Vesicular inhibitory amino acid transporter (Slc32a1) in Mus musculus

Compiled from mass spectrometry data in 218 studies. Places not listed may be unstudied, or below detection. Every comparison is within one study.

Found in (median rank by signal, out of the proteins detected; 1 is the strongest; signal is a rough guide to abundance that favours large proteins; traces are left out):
- hypothalamus  #340 of 3900 (9 studies, middle half 310 to 490)
- midbrain  #450 of 5100 (1 study)
- retina  #400 of 3800 (14 studies, middle half 300 to 560)
- cultured hippocampal neurons  #540 of 4400 (1 study)
- ventral tegmental area  #470 of 3200 (1 study)
- brainstem  #590 of 5000 (2 studies, 440 to 730)
- olfactory bulb  #510 of 3600 (3 studies, 170 to 1500)
- primary neurons  #610 of 5000 (2 studies, 600 to 630)
- spinal cord  #500 of 3300 (6 studies, 460 to 700)
- mixed forebrain culture  #560 of 3300 (1 study)
- medial prefrontal cortex  #490 of 2400 (1 study)
- neural retina  #800 of 6200 (2 studies, 560 to 1000)
- striatum  #770 of 4900 (10 studies, middle half 710 to 940)
- cerebral cortex  #740 of 4500 (15 studies, middle half 560 to 1000)
- ventral mesencephalon  #420 of 1500 (1 study)
- medial forebrain bundle  #450 of 1500 (1 study)
- thalamus  #840 of 5200 (2 studies, 640 to 1000)
- hippocampus  #860 of 4200 (43 studies, middle half 710 to 1200)
- suprachiasmatic nucleus  #520 of 1500 (1 study)
- brain  #920 of 4700 (44 studies, middle half 610 to 1200)
- hippocampal neurons  #1200 of 7300 (2 studies, 1100 to 1200)
- forebrain  #940 of 4700 (2 studies, 610 to 1300)
- cerebellum  #820 of 3500 (12 studies, middle half 530 to 1500)
- inhibitory forebrain neurons  #850 of 3800 (1 study)
- cortex  #810 of 3400 (4 studies, 630 to 1000)
- corpus callosum  #1000 of 5100 (2 studies, 790 to 1300)
- prefrontal cortex  #1200 of 5600 (4 studies, 1000 to 1300)
- caudate putamen  #620 of 1500 (1 study)
- nucleus accumbens  #670 of 1700 (4 studies, 370 to 1400)
- hippocampal CA pyramidal cell layer  #1100 of 3800 (1 study)
- cortico-hippocampal neurons  #1200 of 3800 (1 study)
- frontal cortex  #1400 of 5400 (2 studies, 840 to 2000)
- dentate gyrus granule cell layer  #1200 of 3700 (1 study)
- muscle  #1300 of 3500 (1 study)
- motor cortex  #1000 of 2100 (1 study)
- hippocampal graft (Homo sapiens with Mus musculus)  #2000 of 7600 (1 study)
- Purkinje cells  #1200 of 2600 (1 study)
- cerebral microvessels  #1200 of 2300 (1 study)
- cortical neurons  #2000 of 5500 (6 studies, 1000 to 3100)
- circle of Willis  #1800 of 4000 (1 study)
- dentate gyrus  #1900 of 3800 (2 studies, 1600 to 2100)
- cortical cultures (Mus musculus with Human alphaherpesvirus 1)  #2000 of 4100 (1 study)
- cortical cultures  #2100 of 4200 (1 study)
- forebrain excitatory neurons  #2800 of 4700 (1 study)
- cortical neurons (Mus musculus with West Nile virus)  #3200 of 4800 (1 study)
- brain endothelial cells  #4400 of 7200 (1 study)

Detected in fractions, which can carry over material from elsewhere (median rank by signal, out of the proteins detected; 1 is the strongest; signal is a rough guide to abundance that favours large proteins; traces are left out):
- brain, extracellular vesicles  #95 of 1700 (4 studies, 62 to 180)
- retina, membranes  #140 of 2600 (2 studies, 130 to 140)
- inferior colliculus, synaptosome-enriched P2 fraction  #320 of 4700 (1 study)
- brain, synaptosomes  #230 of 1800 (1 study)
- striatum synaptosomes, synaptosomes  #330 of 2500 (1 study)
- striatum, synaptic mitochondria  #210 of 1000 (1 study)
- striatum, extracellular vesicles  #190 of 790 (1 study)
- frontal cortex, synaptosomes  #360 of 2800 (1 study)
- brain, peptide fraction (molecular weight cut-off filtrate)  #180 of 630 (1 study)
- forebrain, integral membranes  #340 of 1900 (1 study)
- striatum, synaptic membranes  #400 of 2700 (2 studies, 340 to 460)
- cerebellum, synaptic membranes  #430 of 3000 (1 study)
- hippocampus, autophagic vesicles  #340 of 1800 (1 study)
- hippocampus, synaptosomes  #600 of 4800 (5 studies, 370 to 780)
- cerebral cortex, synaptosomes  #700 of 6400 (2 studies, 680 to 730)
- hippocampus, P2 membrane fraction  #480 of 2900 (1 study)
- cerebral cortex, synaptic membranes  #300 of 1100 (1 study)
- brain, mitochondria  #460 of 2500 (2 studies, 400 to 520)
- hippocampus, synaptic membranes  #510 of 2900 (1 study)
- cortical neuron neurites, neurites  #640 of 4500 (1 study)
- striatum, synaptosomes  #870 of 7800 (1 study)
- brain, membranes  #680 of 4000 (2 studies, 590 to 760)
- synaptosomes  #600 of 3000 (1 study)
- cortical neuron soma, soma  #840 of 5800 (1 study)
- cortical neurons, membranes  #490 of 1900 (1 study)
- prefrontal cortex, synaptic membranes  #640 of 3100 (1 study)
- hippocampus, FACS-sorted mossy fiber synaptosomes  #600 of 2400 (1 study)
- brain, synaptoneurosomes  #820 of 4300 (1 study)
- brain microvessels, microvascular fragments  #1200 of 9100 (1 study)
- cerebral cortex, synaptoneurosomes  #970 of 5500 (2 studies, 680 to 1300)
- hippocampus, cytosol  #1200 of 7800 (1 study)
- cerebral cortex, cytosol  #1300 of 8200 (1 study)

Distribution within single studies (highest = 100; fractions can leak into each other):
- brain 100, kidney 13, liver 7
- brain 100, liver 29, kidney 25
- brain 100
- dorsal spinal cord 100, dorsal root ganglion 1
- tectum 100, olfactory bulb 84, striatum 73, septum 54, down to cerebellum 40

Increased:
- 4 weeks vs 1 week of age [brain of C57BL/6J mice]: 2.2× (n=9)
- insulin glargine vs vehicle, in Atm knockout [cerebellum of adult mice]: 1.7× (n=3)
- Foxn1 overexpression vs GFP control, both in hypoxia [cultured mouse keratinocytes co-cultured with dermal fibroblasts]: 1.6×
- APP NL-G-F knock-in vs wild type, 12 months old [CD11b-positive microglia isolated from cerebrum of mice]: 1.6× (n=3)
- glutamatergic neuron-specific Fbxo7 knockout vs wild type [synaptic membrane fraction from striatum of mice]: 1.8× (n=3)

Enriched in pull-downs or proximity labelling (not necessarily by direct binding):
- astrocyte TurboID endfoot pull-down vs tdTomato control pull-down, both PBS-injected [streptavidin pull-downs of biotinylated proteins from isolated cortical blood vessels of adult mice with astrocyte-specific AAV expression]: 2.5× (n=3)
- astrocyte TurboID endfoot pull-down vs tdTomato control pull-down, both LPS-injected [streptavidin pull-downs of biotinylated proteins from isolated cortical blood vessels of adult mice with astrocyte-specific AAV expression]: 4.5× (n=3)
- TGOLN BioID pull-down vs luciferase BioID control [BioID streptavidin pull-downs from cultured mouse cortical neurons]: 2.3× (n=3)

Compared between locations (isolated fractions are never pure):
- brain capillary fraction vs whole brain lysate [Mus musculus]: 6.7× lower (n=4)
- isolated brain endothelial cells vs full brain tissue [Mus musculus]: 34× lower (n=4)
- dorsal spinal cord vs dorsal root ganglia [Mus musculus]: 110× higher (n=6)
- kidney vs brain [Mus musculus]: 7.8× lower (n=2)
- kidney vs brain [Mus musculus]: 4× lower (n=2)
- liver vs brain [Mus musculus]: 14× lower (n=2)
- liver vs brain [Mus musculus]: 3.5× lower (n=2)